**Drosophila melanogaster anon-WO0118547.80 FI21342p1 [Q9VJZ1]**

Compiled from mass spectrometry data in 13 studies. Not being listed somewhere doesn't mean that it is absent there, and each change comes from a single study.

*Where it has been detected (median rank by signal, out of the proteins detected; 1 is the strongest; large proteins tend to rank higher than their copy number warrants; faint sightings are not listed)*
- S2R+ cells	#570 of 4200 (1 study)
- S2 cells (Drosophila melanogaster with Cricket paralysis virus)	#410 of 1400 (1 study)
- S2 cells	#480 of 1400 (1 study)
- embryo	#850 of 1600 (1 study)
- testis	#2400 of 5700 (1 study)
- prepupa	#2700 of 6900 (1 study)
- head	#2600 of 5800 (2 studies, 2100 to 3200)
- larva	#3400 of 5100 (2 studies, 3200 to 3600)

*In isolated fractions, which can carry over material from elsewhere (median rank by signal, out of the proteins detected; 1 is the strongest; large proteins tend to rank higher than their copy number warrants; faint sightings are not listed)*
- L2-4 cells, chromatin	#340 of 3400 (1 study)
- S2 cells, lipid droplets	#550 of 4100 (1 study)
- L2-4 cells, final pellet	#730 of 3300 (1 study)
- Kc167 cells, nucleus	#910 of 3600 (1 study)
- L2-4 cells, membranes	#1000 of 3900 (1 study)
- L2-4 cells, soluble nuclear extract	#1100 of 3800 (1 study)

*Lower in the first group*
- dissected guts of adult male Drosophila melanogaster; P. entomophila infection (16 h) vs uninfected: quantified only in male uninfected (n=5)
- dissected guts of adult female Drosophila melanogaster; P. entomophila infection (16 h) vs uninfected: quantified only in female uninfected (n=5)

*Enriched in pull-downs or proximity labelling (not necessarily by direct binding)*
- oligo-dT polyA+ RNA pull-downs from Drosophila S2 cells; UV crosslinked vs non-crosslinked: 3.5-fold (n=3)